# Carbohydrate sulfotransferase 12 (CHST12), Homo sapiens

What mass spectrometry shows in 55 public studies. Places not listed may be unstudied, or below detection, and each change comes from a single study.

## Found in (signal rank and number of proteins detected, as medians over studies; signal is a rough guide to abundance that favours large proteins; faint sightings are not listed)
lens capsule | no. 140 of 680 (2 studies, 110 to 180)
anterior lens capsule | no. 2300 of 5500 (1 study)
PANC-1 cells | no. 3000 of 8400 (1 study)
OVCAR-3 cells | no. 3900 of 7300 (1 study)
articular chondrocytes | no. 3900 of 7200 (1 study)
OV231 cells | no. 4200 of 7200 (1 study)
Jurkat cells | no. 4600 of 7700 (1 study)
telencephalic organoids | no. 4100 of 5900 (1 study)
HAP1 cells | no. 4600 of 7100 (1 study)
NCI-H929 cells | no. 5200 of 8500 (1 study)
blood outgrowth endothelial cells | no. 5300 of 8300 (1 study)
liver endothelial cells | no. 5400 of 8400 (1 study)
kidney endothelial cells | no. 5700 of 8500 (1 study)
Merkel cell carcinoma xenograft tumor (Homo sapiens with Mus musculus) | no. 6400 of 11000 (1 study)
HUVEC | no. 5800 of 8500 (1 study)
MM.1S cells | no. 5800 of 8300 (1 study)
mobilized peripheral blood CD34+ cells | no. 5800 of 8300 (1 study)
1321N1 cells | no. 6700 of 11000 (1 study)
MDA-MB-231 cells | no. 6300 of 9400 (1 study)
iPSC-derived cardiomyocytes | no. 7000 of 11000 (1 study)

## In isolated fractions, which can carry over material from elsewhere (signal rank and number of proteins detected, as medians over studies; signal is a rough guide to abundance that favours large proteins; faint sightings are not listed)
HEK293T cells, extracellular vesicles | no. 630 of 2500 (1 study)

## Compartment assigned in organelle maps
Golgi apparatus, including endosome and lysosome | MCF7 cells
endoplasmic reticulum (UniProt gives Golgi) | HEK293 cells
golgi apparatus | SGBS adipocytes

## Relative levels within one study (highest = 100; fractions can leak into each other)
BT-549 cells 100, HCC1187 cells 89, HCC1569 cells 82, HCC1954 cells 79, down to LCC2 cells 45
MDA-MB-157 cells 100, T47D cells 50, MCF7 cells 49, HCC1419 cells 49, down to BT-20 cells 29
BT-549 cells 100, MDA-MB-468 cells 81, HCC1937 cells 63, MDA-MB-231 cells 60, down to HCC1599 cells 46
MOLT-13 cells 100, PF-382 cells 100, A3 cells 90, TALL-104 cells 85, down to COG-LL-394h cells 10
fractions of HEK293T cells: REEP5-positive ER membrane vesicles 100, microsomes 16, whole 6

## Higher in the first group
primary B cells isolated from human peripheral blood and cultured | EBV infection (14 days) vs uninfected | 2.1-fold (n=3)
primary B cells isolated from human peripheral blood and cultured | EBV infection (28 days) vs uninfected | 2.8-fold (n=3)
primary human CD4 T cells | 100 U interferon-beta vs vehicle at time point 6 | 2.8-fold (n=4)
primary human CD4 T cells | 1000 U interferon-beta vs vehicle at time point 6 | 2.7-fold (n=4)
primary human CD4 T cells | 100 U interferon-beta vs vehicle at time point 7 | 3.8-fold (n=4)
primary human CD4 T cells | 1000 U interferon-beta vs vehicle at time point 7 | 3.3-fold (n=4)
human HEK293T cells | chronic heat stress 39 °C for 4 days vs 37 °C, wild type | 1.6-fold (n=3)
human HFFF-TERT fibroblasts | MG132 (from 2 h after infection) vs no MG132, in vaccinia virus infection at 12 h | 1.3-fold (n=3)
H9 human embryonic stem cells differentiating into induced neurons by NGN2 induction | day 1 vs day 0 of neuronal differentiation | 1.4-fold (n=2)
H9 human embryonic stem cells differentiating into induced neurons by NGN2 induction | day 2 vs day 0 of neuronal differentiation | 1.7-fold (n=2)
H9 human embryonic stem cells differentiating into induced neurons by NGN2 induction | day 8 vs day 0 of neuronal differentiation | 1.4-fold (n=2)
H9 human embryonic stem cells differentiating into induced neurons by NGN2 induction | day 10 vs day 0 of neuronal differentiation | 1.5-fold (n=2)
H9 human embryonic stem cells differentiating into induced neurons by NGN2 induction | day 12 vs day 0 of neuronal differentiation | 1.3-fold (n=2)
human iPSC-derived cells carrying doxycycline-inducible NGN2, cultured feeder-free | day 7 of neuronal induction vs undifferentiated iPSCs | 1.8-fold (n=3)
human iPSC-derived cells carrying doxycycline-inducible NGN2, cultured feeder-free | day 14 of neuronal induction vs undifferentiated iPSCs | 2.2-fold (n=3)
human iPSC-derived cardiomyocytes | day 60 vs day 5 of maturation, wild type | 7-fold (n=3)
human iPSC-derived cardiomyocytes | day 60 vs day 5 of maturation, cTnC D65A mutant | 5.4-fold (n=3)
human induced pluripotent stem cells differentiated into keratinocytes in culture | day 17 of differentiation vs day 0 | 2.7-fold (n=5)
human KOLF2.1J iPSCs differentiated into neurons in culture | day 7 of neuronal differentiation vs undifferentiated iPSCs | 1.6-fold (n=5)
human Ff-I01 iPSCs differentiated into hepatocyte-like cells in 2D culture | day 4 of differentiation vs day 0 iPSCs | 1.9-fold (n=2)
human Ff-I01 iPSCs differentiated into hepatocyte-like cells in 2D culture | day 7 of differentiation vs day 0 iPSCs | 2.2-fold (n=3)
human Ff-I01 iPSCs differentiated into hepatocyte-like cells in 2D culture | day 9 of differentiation vs day 0 iPSCs | 2.1-fold (n=3)
human Ff-I01 iPSCs differentiated into hepatocyte-like cells in 2D culture | day 11 of differentiation vs day 0 iPSCs | 2.1-fold (n=3); this study has 3 more such comparisons
human K029A melanoma cells | pitavastatin (24 h) vs DMSO, in BRAF-inhibitor resistant cells | 1.3-fold (n=3)
membrane proteins from human lung adenocarcinoma cell lines | CL1-5 cell line vs CL1-0 cell line | 2.3-fold (n=3)
conditioned medium of human pancreatic stellate cells | crenolanib vs PDGFB | 2.2-fold (n=3)
tissue-engineered human veins | reconditioning with whole blood vs decellularized | 1.9-fold (n=15)

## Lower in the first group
concentrated conditioned medium of human bone marrow-derived multipotent stromal cells cultured in serum-free medium | CHIR99021 plus IFN-gamma vs untreated | 2.2-fold (n=4)
human Calu-3 cells | SARS-CoV-2 infection (24 h) vs mock | 1.4-fold (n=3)
human neural stem cells differentiated in culture for 14 days vs human neural stem cells in culture | 14 days of differentiation (PBS) vs undifferentiated | quantified only in undifferentiated (n=3)
human HCT116 cells with auxin-inducible degron-tagged UPF1 | auxin-induced UPF1 depletion (12 h) vs DMSO | 1.5-fold (n=3)
human HCT116 cells with auxin-inducible degron-tagged UPF1 | auxin-induced UPF1 depletion (15 h) vs DMSO | 2.1-fold (n=5)
human HCT116 cells with auxin-inducible degron-tagged UPF1 | auxin-induced UPF1 depletion (18 h) vs DMSO | 2.3-fold (n=5)
human HCT116 cells with auxin-inducible degron-tagged UPF1 | auxin-induced UPF1 depletion (24 h) vs DMSO | 3-fold (n=4)
human HEK cells with inducible His-tagged SPG7 | doxycycline-induced SPG7 E409Q vs uninduced (DMSO) | 2.4-fold (n=5)
human HEK293T cells | miR-34a vs negative control siRNA | 1.7-fold (n=5)
human HEK293T cells | abasic-modified miR-34a vs negative control siRNA | 1.8-fold (n=5)
proliferative early-passage human IMR90 lung fibroblasts | serum starvation (0.01% FBS, 1 day) vs complete medium | 2.1-fold (n=3)
human induced pluripotent stem cells differentiated into keratinocytes in culture | passage 0 vs day 17 of differentiation | 1.8-fold (n=5)
human K029A melanoma cells | chronic BRAF-inhibitor resistant vs parental, both DMSO-treated | 2.1-fold (n=3)
human K029A melanoma cells | pitavastatin plus GGPP vs pitavastatin alone, in BRAF-inhibitor resistant cells | 1.4-fold (n=3)
serum-free culture medium of human MDA-MB-231 breast cancer cells | palbociclib (7 days) vs DMSO | 1.3-fold (n=3)
human MM.1S multiple myeloma cells | pomalidomide (24 h) vs DMSO | 1.4-fold (n=2)
human MM.1S multiple myeloma cells | E14 (1 µM, 18 h) vs DMSO | 2.6-fold (n=4)
human OV231 ovarian cancer cells | wheldone (1 µM, 24 h) vs DMSO | 1.6-fold (n=3)
pancreatic cells differentiated in vitro from human embryonic stem cell line HUES8 | day 59 duct-like organoids vs day 13 pancreatic progenitors | 1.4-fold (n=3)
in vitro differentiated human SGBS adipocytes | 10 µM TBBPA vs DMSO (8 days) | 1.9-fold (n=4)

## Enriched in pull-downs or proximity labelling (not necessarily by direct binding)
human cerebrospinal fluid peptides in the flow-through of mixed-mode anion exchange glycopeptide enrichment | nanoparticle set A enrichment vs no nanoparticles | quantified only in Nanoparticle A (n=2)
human cerebrospinal fluid peptides in the flow-through of mixed-mode anion exchange glycopeptide enrichment | nanoparticle set B enrichment vs no nanoparticles | quantified only in Nanoparticle B (n=2)
culture medium of human 293T cells | biotinylated glycoproteins vs non-biotinylated background, TECPR2 mutant cells | 3.6-fold (n=4)
biotin-azide Neutravidin pull-downs of photo-crosslinked probe-labelled proteins from human SJSA-1 cells | OP-1 probe (10 µM) vs null probe (20 µM) | quantified only in OP-1 probe (n=4)

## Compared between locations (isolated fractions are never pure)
Homo sapiens A549 cells | late vs early endosomes, infected without amphotericin B | 1.9-fold lower (n=3)

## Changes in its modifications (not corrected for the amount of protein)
K179 acetylation (Q9NRB3): human HAP1 cells | MS-275 (3 µM, 24 h) vs untreated | 1.3-fold higher (n=3)